# Negative-ion metabolite profile of serum from male C57BL/6J mice on plain drinking water after air exposure

Serum came from 8-week-old male C57BL/6J mice that drank ordinary water for two weeks, then spent three hours in ambient air and were bled the following day. They serve as the reference group in a study of how gut bacteria influence the serum response to ozone. Metabolites were extracted with methanol and measured by liquid chromatography with negative-mode electrospray mass spectrometry, which favours acids such as fatty acids, bile acids and sulfate conjugates.

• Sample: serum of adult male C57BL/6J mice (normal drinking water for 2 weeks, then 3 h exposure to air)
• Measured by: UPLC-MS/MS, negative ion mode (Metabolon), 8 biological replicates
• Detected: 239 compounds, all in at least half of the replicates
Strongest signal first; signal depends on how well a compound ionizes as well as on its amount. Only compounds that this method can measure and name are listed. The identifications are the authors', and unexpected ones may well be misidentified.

• Palmitic acid
• Linoleic acid
• Hippuric acid
• Stearic acid
• DHA
• Palmitoleic acid
• Azelaic acid
• MG 18:2
• Arachidonic acid
• MG 18:1
• FA 18:3
• Citric acid
• Benzoic acid
• Myristic acid
• EPA
• 12-HETE
• FA 20:1
• Sulfate (tentative)
• FA 22:5
• FA 17:0
• LPE 18:2 (tentative)
• FA 20:0
• Phosphate
• Uric acid
• Indoxyl sulfate
• FA 20:2
• Phenol sulfate
• Nonanoic acid
• Undecanedioic acid
• FA 20:3
• 3-Methyl-2-oxopentanoic acid
• LPE 20:4 (tentative)
• Cinnamoylglycine
• LPE 18:0
• MG 16:0
• Pentadecanoic acid
• LPE 16:0
• Equol sulfate
• FA 17:1
• 4-Methyl-2-oxopentanoic acid
• 1,5-Anhydroglucitol
• Sebacic acid
• 3-(3-Sulfooxyphenyl)propanoic acid
• 12-HEPE
• FA 22:1
• FA 22:4
• Pyruvic acid
• Histidine
• Uridine
• LPI 20:4 (tentative)
• Nonadecanoic acid
• FA 12:0
• Aconitic acid
• Inosine
• Succinic acid
• Mead acid
• LPE 18:1
• Stearidonic acid
• 15-Methylpalmitic acid or 2-Methylpalmitic acid
• 2-Hydroxyisovaleric acid
• Catechol sulfate
• Pyroglutamic acid
• 17-HDoHE
• Glycerol
• N-Acetylleucine
• 3-Methyl-2-oxobutanoic acid
• Suberic acid
• FA 19:1
• FA 14:1
• Xanthine
• Benzyl alcohol glucuronide
• 3-(4-Hydroxyphenyl)lactic acid
• Pantothenic acid
• Taurocholic acid
• MG 18:3
• 2-Hydroxypalmitic acid
• Cinnamic acid
• Oxalic acid
• beta-Muricholic acid
• LPI 18:2 (tentative)
• 3-Phenylpropanoic acid
• FA 10:0
• 4-Ethylphenyl sulfate
• N-Acetylmethionine
• Daidzein sulfate
• Dodecanedioic acid
• Pseudouridine
• Tauromuricholic acid
• Undecanoic acid
• LPI 18:0
• LPE 18:0 (tentative)
• 2-Hydroxystearic acid
• p-Cresol sulfate
• Cholic acid
• 16-Hydroxypalmitic acid
• Equol glucuronide
• 13-HODE or 9-HODE
• MG 22:6
• FA 22:2
• 17-Methylstearic acid
• MG 20:4
• N-Acetyltaurine
• FA 6:0
• Isovalerylglycine
• LPE P-16:0 (tentative)
• N-Acetyltryptophan
• Hexanoylglycine
• Undecanedicarboxylic acid
• 3-Hydroxytetradecanoic acid
• 4-Hydroxyphenylpyruvic acid
• N-Acetylphenylalanine
• 2-Hydroxy-3-methylvaleric acid
• N-Formylmethionine
• Anserine
• N-Acetylthreonine
• FA 8:0
• 3-Hydroxydodecanoic acid
• Phenyllactic acid
• Palmitoyl ethanolamide
• Guanosine
• 2-Hydroxyisocaproic acid
• 4-Pyridoxic acid
• 8-Hydroxyoctanoic acid
• FA 7:0
• LPI 16:0 (tentative)
• Kynurenic acid
• MG 20:3
• 2-Aminophenol sulfate
• Deoxycholic acid
• 3-Hydroxyhexadecanoic acid
• LPE P-18:0 (tentative)
• Butyrylglycine
• 3-Hydroxy-3-phenylpropanoic acid
• 3-(3-Hydroxyphenyl)propionic acid
• 2'-Deoxyuridine
• 3-Hydroxydecanoic acid
• N-Acetylisoleucine
• LPI 18:1 (tentative)
• 2-(4-Hydroxyphenyl)propionic acid
• Oleoyl ethanolamide
• LPE P-18:1 (tentative)
• Hypoxanthine
• 7alpha-Hydroxy-3-oxo-4-cholestenoic acid
• 3-Hydroxyoctanoic acid
• S-Sulfocysteine
• Ferulic acid 4-sulfate
• 5-Hydroxyhexanoic acid
• 3-Hydroxyisovaleric acid
• 3-(4-Hydroxyphenyl)propionic acid
• N-Acetyltyrosine
• MG 15:0
• Carnosine
• Taurodeoxycholic acid
• 12,13-DiHOME
• MG 20:2
• Hexadecanedioic acid
• N2,N5-Diacetylornithine
• Ursodeoxycholic acid
• p-Cresol glucuronide (tentative)
• 3-Hydroxypropylmercapturic acid
• Tetradecanedioic acid
• 2-Hydroxydecanoic acid
• Propionylglycine
• Indoleacrylic acid
• Isovaleric acid
• 3-Methylhistidine
• LPA 20:4
• Chenodeoxycholic acid
• Genistein
• 5-Hydroxydecanoic acid
• Pyrraline
• Hyodeoxycholic acid
• Eicosanedioic acid
• Phosphoethanolamine
• FA 11:1
• Salicylic acid
• Taurochenodeoxycholic acid
• Octadecanedioic acid
• Phenylpyruvic acid
• 3-(2-Hydroxyphenyl)propionic acid
• LPG 18:1 (tentative)
• N-Acetylvaline
• 9,10-DiHOME
• 4-Allylphenol sulfate
• N2,N6-Diacetyllysine
• Bilirubin
• MG 22:6 (tentative)
• N-Acetylcitrulline
• N-Octanoylglycine
• 1,2,3-Benzenetriol sulfate
• N-Stearoyltaurine
• S-Adenosylhomocysteine
• LPA 16:0
• Thromboxane B2
• Taurohyodeoxycholic acid
• Tartronic acid
• 4-Methylcatechol sulfate
• 4-Hydroxyphenylacetic acid
• O-Sulfotyrosine
• N-Palmitoyltaurine
• Gentisic acid
• 3-Hydroxypyridine sulfate
• 2-Hydroxyoctanoic acid
• 1-Methylhistidine
• Raffinose
• LPS 18:2 (tentative)
• 4-Vinylphenol sulfate
• 4-Hydroxycinnamic acid sulfate
• O-Methylcatechol sulfate
• Tauroursodeoxycholic acid
• Thyroxine
• Valeric acid
• Phosphoenolpyruvic acid
• 4-Hydroxyhippuric acid
• LPG 16:0 (tentative)
• Ferulic acid
• Stachyose
• FAD
• N-Formylphenylalanine
• 2-Hydroxyhexanoic acid
• Indole-3-carboxylic acid
• Phenylacetic acid
• 3-Methoxycatechol sulfate
• 5-Methyluridine
• Homovanillic acid sulfate
• N-Oleoyltaurine
• Bilirubin (tentative)
• 3,4-Dihydroxyphenylacetic acid sulfate
• 5-Methylcytidine
• Thymine
• Heptanoylglycine
• Glycocholic acid
• Salicyluric acid
• 5-Methyltetrahydrofolic acid
• Equol
• Dihydroferulic acid
• 4-Acetylphenol sulfate
• o-Cresol sulfate
• Hydroquinone sulfate

Free fatty acids such as palmitic, linoleic and stearic acid dominate the list. Hippuric acid, a glycine conjugate of benzoic acid derived from dietary phenolics and gut bacteria, is also very prominent. Many sulfated phenols of microbial origin, such as phenol sulfate, indoxyl sulfate and p-cresol sulfate, are detected.